**yhcX Probable hydrolase YhcX, Bacillus subtilis**

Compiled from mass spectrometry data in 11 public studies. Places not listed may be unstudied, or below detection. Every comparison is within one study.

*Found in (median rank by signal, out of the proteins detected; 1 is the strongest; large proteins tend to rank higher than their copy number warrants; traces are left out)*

- spores | no. 500 of 1300 (1 study)
- pellicle biofilm | no. 830 of 2500 (1 study)
- spores and germinating cells | no. 680 of 1500 (1 study)
- cultured cells | no. 780 of 1700 (7 studies, 310 to 1100)

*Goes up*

- 3% ethanol (60 min) vs untreated [Bacillus subtilis PY79 wild-type cells]: 4.5-fold (n=3)
- 3% ethanol (60 min) vs untreated, in stressosome deletion strain [Bacillus subtilis PY79 cells with clean deletion of rsbRA-rsbS and all other stressosome components]: 4.3-fold (n=3)
- 3% ethanol (60 min) vs untreated, in rsbRA/rsbS stop-codon strain [Bacillus subtilis PY79 cells with stop codons in rsbRA and rsbS and deletion of other stressosome components]: 4.4-fold (n=3)
- 15 min at 54 °C vs before heat shock, wild type [Bacillus subtilis cultures grown in LB medium at 37 °C]: 2.3-fold (n=3)
- 30 min at 54 °C vs before heat shock, wild type [Bacillus subtilis cultures grown in LB medium at 37 °C]: 3.3-fold (n=3)
- 60 min at 54 °C vs before heat shock, wild type [Bacillus subtilis cultures grown in LB medium at 37 °C]: 3.2-fold (n=3)
- 60 min at 54 °C vs before heat shock, ymcA deletion [Bacillus subtilis cultures grown in LB medium at 37 °C]: 1.9-fold (n=3)
- transition phase vs late exponential phase, wild type [Bacillus subtilis 168 cells grown in LB]: 2.1-fold (n=4)
- transition phase vs late exponential phase, (p)ppGpp0 mutant [Bacillus subtilis 168 cells grown in LB]: 1.7-fold (n=4)
- transition phase vs late exponential phase, (p)ppGpp0 ymcA double mutant [Bacillus subtilis 168 cells grown in LB]: 1.9-fold (n=4)

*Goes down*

- subtilin-induced IsaA production (2 h) vs non-induced [cytosolic fraction of Bacillus subtilis 168 carrying pRAG3::isaA grown in LB medium]: quantified only in non-induced (n=3)
- ymcA deletion vs (p)ppGpp0 parent, late exponential phase [Bacillus subtilis 168 cells grown in LB]: 2.2-fold (n=4)
- 20 h vs 8 h of biofilm growth [pellicle biofilm of Bacillus subtilis NCIB 3610]: 1.6-fold (n=3)
- 32 h vs 8 h of biofilm growth [pellicle biofilm of Bacillus subtilis NCIB 3610]: 1.6-fold (n=3)